Title: Membrane-associated proteins of Opisthorchis viverrini 120k extracellular vesicles

The oriental liver fluke Opisthorchis viverrini releases extracellular vesicles that are internalised by host bile duct cells and are thought to contribute to the fluke's cancer-promoting effect. Vesicles pelleting at 120,000 g were collected from the culture medium of adult worms and purified on an iodixanol gradient. After trypsin had shaved surface-exposed proteins and sonication in water had released soluble contents, the remaining pellet was dissolved in Triton X-100 and SDS to recover proteins bound to the vesicle membrane.

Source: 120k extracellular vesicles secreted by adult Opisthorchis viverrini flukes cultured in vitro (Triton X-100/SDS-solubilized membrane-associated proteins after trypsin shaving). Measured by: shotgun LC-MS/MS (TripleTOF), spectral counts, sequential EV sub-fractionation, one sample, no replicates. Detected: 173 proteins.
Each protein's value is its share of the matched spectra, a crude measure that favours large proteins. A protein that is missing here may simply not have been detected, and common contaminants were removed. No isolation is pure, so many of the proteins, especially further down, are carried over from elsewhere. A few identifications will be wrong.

{"rank": 1, "gene": "T265_03596", "protein name": "C2 domain-containing protein", "abundance (ppm)": 80000}
{"rank": 2, "gene": "tsp2b", "protein name": "Tetraspanin", "abundance (ppm)": 47000}
{"rank": 3, "gene": "T265_14214", "protein name": "Calpain family cysteine protease", "abundance (ppm)": 28000}
{"rank": 4, "gene": "T265_09134", "protein name": "Annexin", "abundance (ppm)": 28000}
{"rank": 5, "gene": "X801_05009", "protein name": "Ferritin-like protein", "abundance (ppm)": 26000}
{"rank": 6, "gene": "X801_06875", "protein name": "Prominin", "abundance (ppm)": 26000}
{"rank": 7, "gene": "T265_07360", "protein name": "Ubiquitin-like domain-containing protein", "abundance (ppm)": 25000}
{"rank": 8, "gene": "X801_02383", "protein name": "ATP:guanido phosphotransferase, catalytic domain protein", "abundance (ppm)": 24000}
{"rank": 9, "gene": "A0A074Z5S5", "protein name": "Actin", "abundance (ppm)": 22000}
{"rank": 10, "gene": "T265_00630", "protein name": "TROVE domain-containing protein", "abundance (ppm)": 18000}
{"rank": 11, "gene": "T265_08367", "protein name": "Trematode PH-like domain-containing protein", "abundance (ppm)": 16000}
{"rank": 12, "gene": "T265_13344", "protein name": "ABC transporter, ATP-binding protein", "abundance (ppm)": 16000}
{"rank": 13, "gene": "T265_00960", "protein name": "C2 domain protein", "abundance (ppm)": 15000}
{"rank": 14, "gene": "X801_02522", "protein name": "BRO1-like domain protein", "abundance (ppm)": 14000}
{"rank": 15, "gene": "T265_06061", "protein name": "Chaperone protein DnaK", "abundance (ppm)": 14000}
{"rank": 16, "gene": "T265_08893", "protein name": "Annexin", "abundance (ppm)": 13000}
{"rank": 17, "gene": "T265_03149", "protein name": "C2 domain-containing protein", "abundance (ppm)": 12000}
{"rank": 18, "gene": "T265_16176", "protein name": "Uncharacterized protein", "abundance (ppm)": 12000}
{"rank": 19, "gene": "X801_07105", "protein name": "Uncharacterized protein", "abundance (ppm)": 12000}
{"rank": 20, "gene": "T265_08582", "protein name": "C2 domain-containing protein", "abundance (ppm)": 11000}
{"rank": 21, "gene": "T265_00819", "protein name": "Annexin", "abundance (ppm)": 10000}
{"rank": 22, "gene": "T265_01853", "protein name": "FERM domain-containing protein", "abundance (ppm)": 9100}
{"rank": 23, "gene": "X801_02982", "protein name": "Sodium/potassium-transporting ATPase subunit alpha", "abundance (ppm)": 9100}
{"rank": 24, "gene": "X801_00419", "protein name": "PDZ/DHR/GLGF domain protein", "abundance (ppm)": 9100}
{"rank": 25, "gene": "T265_12643", "protein name": "Annexin", "abundance (ppm)": 7800}
{"rank": 26, "gene": "T265_12802", "protein name": "Uncharacterized protein", "abundance (ppm)": 7300}
{"rank": 27, "gene": "T265_06616", "protein name": "14-3-3 domain-containing protein", "abundance (ppm)": 7300}
{"rank": 28, "gene": "X801_09214", "protein name": "14-3-3 protein", "abundance (ppm)": 7300}
{"rank": 29, "gene": "T265_07972", "protein name": "V-type proton ATPase subunit a", "abundance (ppm)": 7300}
{"rank": 30, "gene": "T265_10024", "protein name": "Palmitoyltransferase", "abundance (ppm)": 7300}
{"rank": 31, "gene": "T265_10374", "protein name": "Prominin", "abundance (ppm)": 7300}
{"rank": 32, "gene": "T265_02106", "protein name": "Tubulin beta chain", "abundance (ppm)": 7300}
{"rank": 33, "gene": "X801_01528", "protein name": "Glycosyl hydrolase, family 31", "abundance (ppm)": 6900}
{"rank": 34, "gene": "T265_10204", "protein name": "Tetraspanin", "abundance (ppm)": 6500}
{"rank": 35, "gene": "T265_13185", "protein name": "Uncharacterized protein", "abundance (ppm)": 6100}
{"rank": 36, "gene": "T265_09265", "protein name": "BAR domain-containing protein", "abundance (ppm)": 5600}
{"rank": 37, "gene": "inx", "protein name": "Innexin", "abundance (ppm)": 5600}
{"rank": 38, "gene": "T265_01200", "protein name": "Transglutaminase-like domain-containing protein", "abundance (ppm)": 5600}
{"rank": 39, "gene": "T265_05709", "protein name": "Histone H4", "abundance (ppm)": 5600}
{"rank": 40, "gene": "T265_02637", "protein name": "Phospholipid-transporting ATPase", "abundance (ppm)": 5600}
{"rank": 41, "gene": "X801_02607", "protein name": "EF hand", "abundance (ppm)": 5600}
{"rank": 42, "gene": "X801_05569", "protein name": "Oxidoreductase, short chain dehydrogenase/reductase family protein", "abundance (ppm)": 5200}
{"rank": 43, "gene": "T265_09955", "protein name": "Prominin", "abundance (ppm)": 5200}
{"rank": 44, "gene": "X801_08189", "protein name": "Elongation factor 1-alpha", "abundance (ppm)": 5200}
{"rank": 45, "gene": "T265_07809", "protein name": "Dyp-type peroxidase family protein", "abundance (ppm)": 4800}
{"rank": 46, "gene": "X801_00186", "protein name": "GDA1/CD39 family protein", "abundance (ppm)": 4800}
{"rank": 47, "gene": "X801_05819", "protein name": "Glutathione S-transferase protein", "abundance (ppm)": 4800}
{"rank": 48, "gene": "X801_02515", "protein name": "UBA domain-containing protein", "abundance (ppm)": 4800}
{"rank": 49, "gene": "T265_09223", "protein name": "Gamma-glutamyltranspeptidase", "abundance (ppm)": 4300}
{"rank": 50, "gene": "T265_08894", "protein name": "Annexin", "abundance (ppm)": 4300}
{"rank": 51, "gene": "T265_01092", "protein name": "SCP domain-containing protein", "abundance (ppm)": 4300}
{"rank": 52, "gene": "X801_09267", "protein name": "Hsp90 protein", "abundance (ppm)": 4300}
{"rank": 53, "gene": "T265_08775", "protein name": "Cys-rich domain protein", "abundance (ppm)": 4300}
{"rank": 54, "gene": "X801_04019", "protein name": "FG-GAP repeat protein", "abundance (ppm)": 4300}
{"rank": 55, "gene": "T265_00105", "protein name": "Galectin domain-containing protein", "abundance (ppm)": 3900}
{"rank": 56, "gene": "T265_14436", "protein name": "Channel protein, MIP family", "abundance (ppm)": 3900}
{"rank": 57, "gene": "T265_15836", "protein name": "Uncharacterized protein", "abundance (ppm)": 3900}
{"rank": 58, "gene": "X801_01867", "protein name": "14-3-3 protein", "abundance (ppm)": 3900}
{"rank": 59, "gene": "X801_03937", "protein name": "Glyceraldehyde-3-phosphate dehydrogenase, type I", "abundance (ppm)": 3900}
{"rank": 60, "gene": "T265_13554", "protein name": "Ras family protein", "abundance (ppm)": 3900}
{"rank": 61, "gene": "X801_04446", "protein name": "Papain family cysteine protease", "abundance (ppm)": 3900}
{"rank": 62, "gene": "T265_04832", "protein name": "Ras-related protein Rab-25", "abundance (ppm)": 3900}
{"rank": 63, "gene": "T265_03113", "protein name": "Tetraspanin", "abundance (ppm)": 3500}
{"rank": 64, "gene": "X801_06570", "protein name": "SCP-like protein", "abundance (ppm)": 3500}
{"rank": 65, "gene": "T265_16200", "protein name": "Major vault protein repeat domain-containing protein", "abundance (ppm)": 3500}
{"rank": 66, "gene": "T265_06747", "protein name": "Gelsolin-like domain-containing protein", "abundance (ppm)": 3500}
{"rank": 67, "gene": "T265_07976", "protein name": "Fructose-bisphosphate aldolase", "abundance (ppm)": 3500}
{"rank": 68, "gene": "X801_05044", "protein name": "Tubulin/FtsZ family, GTPase domain protein", "abundance (ppm)": 3500}
{"rank": 69, "gene": "X801_00720", "protein name": "Tubulin alpha chain", "abundance (ppm)": 3500}
{"rank": 70, "gene": "T265_06459", "protein name": "Choline transporter-like protein", "abundance (ppm)": 3500}
{"rank": 71, "gene": "T265_13754", "protein name": "Ras family protein", "abundance (ppm)": 3000}
{"rank": 72, "gene": "X801_01772", "protein name": "Amino acid permease", "abundance (ppm)": 3000}
{"rank": 73, "gene": "T265_05014", "protein name": "Phospholipase", "abundance (ppm)": 3000}
{"rank": 74, "gene": "T265_13172", "protein name": "C2 domain-containing protein", "abundance (ppm)": 3000}
{"rank": 75, "gene": "X801_06676", "protein name": "UPAR/Ly6 domain-containing protein", "abundance (ppm)": 3000}
{"rank": 76, "gene": "X801_00719", "protein name": "Tubulin alpha chain", "abundance (ppm)": 3000}
{"rank": 77, "gene": "T265_00020", "protein name": "Ras-related protein Rab-13", "abundance (ppm)": 3000}
{"rank": 78, "gene": "X801_05675", "protein name": "BRO1 domain-containing protein", "abundance (ppm)": 3000}
{"rank": 79, "gene": "T265_14322", "protein name": "DUF4139 domain-containing protein", "abundance (ppm)": 3000}
{"rank": 80, "gene": "T265_09470", "protein name": "SSD domain-containing protein", "abundance (ppm)": 3000}
{"rank": 81, "gene": "X801_02438", "protein name": "Malate dehydrogenase", "abundance (ppm)": 3000}
{"rank": 82, "gene": "X801_04015", "protein name": "Trypsin", "abundance (ppm)": 3000}
{"rank": 83, "gene": "T265_01286", "protein name": "Calcium-transporting ATPase", "abundance (ppm)": 3000}
{"rank": 84, "gene": "X801_01504", "protein name": "Amidase", "abundance (ppm)": 2600}
{"rank": 85, "gene": "X801_08090", "protein name": "Antioxidant, AhpC/TSA family", "abundance (ppm)": 2600}
{"rank": 86, "gene": "A0A075AHB5", "protein name": "Uncharacterized protein", "abundance (ppm)": 2600}
{"rank": 87, "gene": "T265_08043", "protein name": "EF-hand domain-containing protein", "abundance (ppm)": 2600}
{"rank": 88, "gene": "X801_02608", "protein name": "EF hand", "abundance (ppm)": 2600}
{"rank": 89, "gene": "X801_07678", "protein name": "Glutathione S-transferase protein", "abundance (ppm)": 2600}
{"rank": 90, "gene": "T265_13308", "protein name": "Uncharacterized protein", "abundance (ppm)": 2600}
{"rank": 91, "gene": "T265_03815", "protein name": "14-3-3 domain-containing protein", "abundance (ppm)": 2600}
{"rank": 92, "gene": "T265_04264", "protein name": "glutathione transferase", "abundance (ppm)": 2600}
{"rank": 93, "gene": "X801_09541", "protein name": "Lysosome-associated membrane glycoprotein 5", "abundance (ppm)": 2600}
{"rank": 94, "gene": "T265_16295", "protein name": "Major vault protein shoulder domain-containing protein", "abundance (ppm)": 2600}
{"rank": 95, "gene": "T265_06197", "protein name": "Ras family protein", "abundance (ppm)": 2600}
{"rank": 96, "gene": "T265_06567", "protein name": "Vacuolar proton pump subunit B", "abundance (ppm)": 2600}
{"rank": 97, "gene": "T265_01999", "protein name": "Integrin alpha third immunoglobulin-like domain-containing protein", "abundance (ppm)": 2600}
{"rank": 98, "gene": "T265_00165", "protein name": "t-SNARE coiled-coil homology domain-containing protein", "abundance (ppm)": 2600}
{"rank": 99, "gene": "T265_01677", "protein name": "Ras family protein", "abundance (ppm)": 2200}
{"rank": 100, "gene": "A0A075AJX1", "protein name": "Ras family protein", "abundance (ppm)": 2200}
{"rank": 101, "gene": "T265_03769", "protein name": "Uncharacterized protein", "abundance (ppm)": 2200}
{"rank": 102, "gene": "X801_04492", "protein name": "Major facilitator superfamily (MFS) profile domain-containing protein", "abundance (ppm)": 2200}
{"rank": 103, "gene": "T265_03529", "protein name": "CWH43-like N-terminal domain-containing protein", "abundance (ppm)": 2200}
{"rank": 104, "gene": "X801_09398", "protein name": "Core histone H2A/H2B/H3/H4", "abundance (ppm)": 2200}
{"rank": 105, "gene": "T265_04204", "protein name": "Cellulase", "abundance (ppm)": 2200}
{"rank": 106, "gene": "T265_13598", "protein name": "Anoctamin", "abundance (ppm)": 2200}
{"rank": 107, "gene": "T265_16303", "protein name": "Major vault protein repeat domain-containing protein", "abundance (ppm)": 2200}
{"rank": 108, "gene": "T265_07486", "protein name": "Proteasome subunit alpha type-1", "abundance (ppm)": 2200}
{"rank": 109, "gene": "T265_00887", "protein name": "Alpha-1,4 glucan phosphorylase", "abundance (ppm)": 2200}
{"rank": 110, "gene": "X801_06348", "protein name": "GDP dissociation inhibitor", "abundance (ppm)": 2200}
{"rank": 111, "gene": "T265_13348", "protein name": "UBA domain-containing protein", "abundance (ppm)": 2200}
{"rank": 112, "gene": "T265_12534", "protein name": "non-specific serine/threonine protein kinase", "abundance (ppm)": 2200}
{"rank": 113, "gene": "T265_09045", "protein name": "L-lactate dehydrogenase", "abundance (ppm)": 1700}
{"rank": 114, "gene": "T265_03603", "protein name": "Sec1 family protein", "abundance (ppm)": 1700}
{"rank": 115, "gene": "T265_03331", "protein name": "Tubulin beta chain", "abundance (ppm)": 1700}
{"rank": 116, "gene": "T265_02410", "protein name": "RHO protein GDP dissociation inhibitor", "abundance (ppm)": 1700}
{"rank": 117, "gene": "T265_03531", "protein name": "P-type domain-containing protein", "abundance (ppm)": 1700}
{"rank": 118, "gene": "T265_09699", "protein name": "Ras family protein", "abundance (ppm)": 1700}
{"rank": 119, "gene": "T265_13182", "protein name": "Uncharacterized protein", "abundance (ppm)": 1700}
{"rank": 120, "gene": "T265_11082", "protein name": "Sphingomyelin phosphodiesterase C-terminal domain-containing protein", "abundance (ppm)": 1700}
{"rank": 121, "gene": "T265_12257", "protein name": "S-adenosyl-L-homocysteine hydrolase NAD binding domain-containing protein", "abundance (ppm)": 1700}
{"rank": 122, "gene": "X801_10461", "protein name": "Secretory carrier-associated membrane protein", "abundance (ppm)": 1700}
{"rank": 123, "gene": "X801_02719", "protein name": "Ferritin", "abundance (ppm)": 1700}
{"rank": 124, "gene": "X801_02621", "protein name": "Uncharacterized protein", "abundance (ppm)": 1700}
{"rank": 125, "gene": "T265_00829", "protein name": "Ras family protein", "abundance (ppm)": 1700}
{"rank": 126, "gene": "X801_08048", "protein name": "Uncharacterized protein", "abundance (ppm)": 1700}
{"rank": 127, "gene": "T265_04985", "protein name": "Dynamin family protein", "abundance (ppm)": 1700}
{"rank": 128, "gene": "T265_06001", "protein name": "t-SNARE coiled-coil homology domain-containing protein", "abundance (ppm)": 1700}
{"rank": 129, "gene": "T265_13181", "protein name": "Uncharacterized protein", "abundance (ppm)": 1700}
{"rank": 130, "gene": "X801_00416", "protein name": "Proteasome subunit alpha type", "abundance (ppm)": 1700}
{"rank": 131, "gene": "X801_09854", "protein name": "Proteasome subunit beta", "abundance (ppm)": 1700}
{"rank": 132, "gene": "T265_11150", "protein name": "Chromatin-modifying protein 1a", "abundance (ppm)": 1700}
{"rank": 133, "gene": "T265_09050", "protein name": "Profilin", "abundance (ppm)": 1700}
{"rank": 134, "gene": "T265_08362", "protein name": "P-type phospholipid transporter", "abundance (ppm)": 1300}
{"rank": 135, "gene": "T265_11935", "protein name": "Serpin domain-containing protein", "abundance (ppm)": 1300}
{"rank": 136, "gene": "T265_03526", "protein name": "Uncharacterized protein", "abundance (ppm)": 1300}
{"rank": 137, "gene": "X801_08842", "protein name": "Tetraspanin", "abundance (ppm)": 1300}
{"rank": 138, "gene": "T265_07075", "protein name": "Tetraspanin", "abundance (ppm)": 1300}
{"rank": 139, "gene": "T265_01420", "protein name": "J domain-containing protein", "abundance (ppm)": 1300}
{"rank": 140, "gene": "T265_00773", "protein name": "Phospholipid scramblase", "abundance (ppm)": 1300}
{"rank": 141, "gene": "T265_08816", "protein name": "Amidase domain-containing protein", "abundance (ppm)": 1300}
{"rank": 142, "gene": "X801_09397", "protein name": "Core histone H2A/H2B/H3/H4", "abundance (ppm)": 1300}
{"rank": 143, "gene": "T265_00358", "protein name": "ZZ-type domain-containing protein", "abundance (ppm)": 1300}
{"rank": 144, "gene": "T265_02738", "protein name": "Tetraspanin family protein", "abundance (ppm)": 1300}
{"rank": 145, "gene": "T265_11838", "protein name": "UPAR/Ly6 domain-containing protein", "abundance (ppm)": 1300}
{"rank": 146, "gene": "X801_07864", "protein name": "Calpain catalytic domain-containing protein", "abundance (ppm)": 1300}
{"rank": 147, "gene": "T265_11579", "protein name": "SH3 domain-containing protein", "abundance (ppm)": 1300}
{"rank": 148, "gene": "X801_08551", "protein name": "Ras family protein", "abundance (ppm)": 1300}
{"rank": 149, "gene": "A0A074ZF02", "protein name": "SNF7 family protein", "abundance (ppm)": 1300}
{"rank": 150, "gene": "T265_08819", "protein name": "Amidase domain-containing protein", "abundance (ppm)": 1300}
{"rank": 151, "gene": "T265_08510", "protein name": "EF-hand domain-containing protein", "abundance (ppm)": 1300}
{"rank": 152, "gene": "T265_10340", "protein name": "Ras family protein", "abundance (ppm)": 1300}
{"rank": 153, "gene": "T265_02268", "protein name": "Regulator of microtubule dynamics protein 1", "abundance (ppm)": 1300}
{"rank": 154, "gene": "T265_04098", "protein name": "SH3 domain protein", "abundance (ppm)": 1300}
{"rank": 155, "gene": "T265_09141", "protein name": "HECT-type E3 ubiquitin transferase", "abundance (ppm)": 1300}
{"rank": 156, "gene": "X801_06393", "protein name": "Aromatic-di-Alanine repeat protein", "abundance (ppm)": 1300}
{"rank": 157, "gene": "T265_04541", "protein name": "Uncharacterized protein", "abundance (ppm)": 1300}
{"rank": 158, "gene": "X801_00839", "protein name": "Dynein light chain type 1", "abundance (ppm)": 1300}
{"rank": 159, "gene": "T265_14556", "protein name": "Trematode PH-like domain-containing protein", "abundance (ppm)": 1300}
{"rank": 160, "gene": "X801_06663", "protein name": "Proteasome subunit alpha type", "abundance (ppm)": 1300}
{"rank": 161, "gene": "T265_10678", "protein name": "Uncharacterized protein", "abundance (ppm)": 1300}
{"rank": 162, "gene": "X801_07036", "protein name": "Ig-like domain-containing protein", "abundance (ppm)": 1300}
{"rank": 163, "gene": "T265_11160", "protein name": "V-type proton ATPase subunit d 2", "abundance (ppm)": 1300}
{"rank": 164, "gene": "T265_04362", "protein name": "Type I phosphodiesterase / nucleotide pyrophosphatase", "abundance (ppm)": 1300}
{"rank": 165, "gene": "T265_01694", "protein name": "Peptidyl-prolyl cis-trans isomerase", "abundance (ppm)": 1300}
{"rank": 166, "gene": "X801_04070", "protein name": "CRAL-TRIO domain-containing protein", "abundance (ppm)": 1300}
{"rank": 167, "gene": "T265_08303", "protein name": "CD36 family protein", "abundance (ppm)": 1300}
{"rank": 168, "gene": "T265_03704", "protein name": "Oxidoreductase, short chain dehydrogenase/reductase family protein", "abundance (ppm)": 1300}
{"rank": 169, "gene": "X801_10165", "protein name": "Integrin beta", "abundance (ppm)": 1300}
{"rank": 170, "gene": "X801_05289", "protein name": "C2 domain protein", "abundance (ppm)": 1300}
{"rank": 171, "gene": "T265_09503", "protein name": "AAA+ ATPase domain-containing protein", "abundance (ppm)": 1300}
{"rank": 172, "gene": "X801_08682", "protein name": "CDC50 family protein, LEM3 family", "abundance (ppm)": 1300}
{"rank": 173, "gene": "T265_01626", "protein name": "Superoxide dismutase", "abundance (ppm)": 1300}

A CD63-like tetraspanin sits near the top, together with prominins, annexins, C2-domain proteins and a BRO1-domain (ALIX-like) protein, which fits a membrane fraction of exosome-like vesicles. Most of the leading proteins also appear prominently in the luminal cargo fraction, so the sequential extraction enriches rather than cleanly separates the two compartments.